## XMP

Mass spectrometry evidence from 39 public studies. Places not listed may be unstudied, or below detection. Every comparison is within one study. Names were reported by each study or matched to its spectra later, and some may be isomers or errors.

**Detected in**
* infected red blood cells (Plasmodium falciparum with Homo sapiens) | 11 studies
* liver (Mus musculus) | 3 studies
* liver (Rattus norvegicus) | 3 studies
* kidney (Mus musculus) | 2 studies
* cultured cells (Synechococcus elongatus) | 2 studies
* HepG2 cells (Homo sapiens) | 1 study
* UOK262 cells (Homo sapiens) | 1 study
* prostate tumor xenograft (Homo sapiens with Mus musculus) | 1 study
* multiple myeloma cells (Homo sapiens) | 1 study
* HEK293 cells (Homo sapiens) | 1 study
* iPSC-derived cardiomyocytes (Homo sapiens) | 1 study
* MIA PaCa-2 cells (Homo sapiens) | 1 study
* MDA-MB-231 cells (Homo sapiens) | 1 study
* PC-3 cells (Homo sapiens) | 1 study
* cecal contents (Mesocricetus auratus) | 1 study
* gut (Mus musculus) | 1 study
* feces (Mus musculus with Clostridia) | 1 study
* heart (Mus musculus) | 1 study
* lung (Mus musculus) | 1 study
* cerebral cortex (Mus musculus) | 1 study
* tumor-associated myeloid cells (Mus musculus) | 1 study
* fetal brain (Mus musculus) | 1 study
* fetal heart (Mus musculus) | 1 study
* placenta (Mus musculus) | 1 study
* bone marrow-derived macrophages (Mus musculus) | 1 study
* microglia (Mus musculus) | 1 study
* brain (Mus musculus) | 1 study
* brown adipose tissue (Mus musculus) | 1 study
* 3T3-L1 cells (Mus musculus) | 1 study
* cultured cells (Plasmodium falciparum) | 1 study
* infected red blood cells (Plasmodium falciparum) | 1 study
* gastrocnemius muscle (Rattus norvegicus) | 1 study
* heart (Rattus norvegicus) | 1 study
* white adipose tissue (Rattus norvegicus) | 1 study
* whole tadpole (Xenopus tropicalis) | 1 study

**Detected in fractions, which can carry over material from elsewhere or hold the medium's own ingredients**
* heart interstitial fluid, interstitial fluid (Mus musculus) | 1 study
* kidney interstitial fluid, interstitial fluid (Mus musculus) | 1 study
* liver interstitial fluid, interstitial fluid (Mus musculus) | 1 study
* lung interstitial fluid, interstitial fluid (Mus musculus) | 1 study

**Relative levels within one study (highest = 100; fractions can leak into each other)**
* Mus musculus: liver 100, heart 72, kidney 44, lung 14

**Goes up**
* magnet-purified Plasmodium falciparum 3D7-infected human red blood cells; tadalafil analogue compound 19 (10x IC50, 2.5 h) vs DMSO: 4.9-fold (n=3, technical repeats)
* whole stage 41 Xenopus tropicalis tadpoles; human IMPDH2 S160del overexpression vs uninjected: 2.6-fold (n=5)
* whole stage 41 Xenopus tropicalis tadpoles; human IMPDH2 S160del vs wild-type human IMPDH2 overexpression: 2.6-fold (n=5)

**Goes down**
* mouse 3T3-L1 cells; day 7 of differentiation vs day 0, control siRNA: 2-fold (n=3)
* MACS-purified trophozoite-stage Plasmodium falciparum-infected red blood cells from culture; atovaquone (10x IC50, 2.5 h) vs untreated: 7.1-fold (n=3)
* MACS-purified trophozoite-stage Plasmodium falciparum-infected red blood cells from culture; CK-2-68 (10x IC50, 2.5 h) vs untreated: 4.2-fold (n=3)
* purified 3D7 Plasmodium falciparum-infected human red blood cells; TCMDC-124553 (10x IC50, 2.5 h) vs no drug: 1.6-fold (n=3)
* MACS-purified Plasmodium falciparum 3D7 infected human red blood cells at about 24 h post-invasion; atovaquone vs DMSO control: 2-fold (n=9)
* human MiaPaCa-2 pancreatic cancer cells; adaptation to 25 uM cystine for 4 weeks vs control: 2.3-fold (n=3)

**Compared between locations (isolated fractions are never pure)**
* Mus musculus; kidney vs heart: 2.3-fold lower (n=8)
* Mus musculus interstitial fluid; kidney vs heart interstitial fluid: 2-fold lower (n=8)
* Mus musculus interstitial fluid; liver vs heart interstitial fluid: 2.3-fold lower (n=8)
* Mus musculus; lung vs heart: 4.8-fold lower (n=7)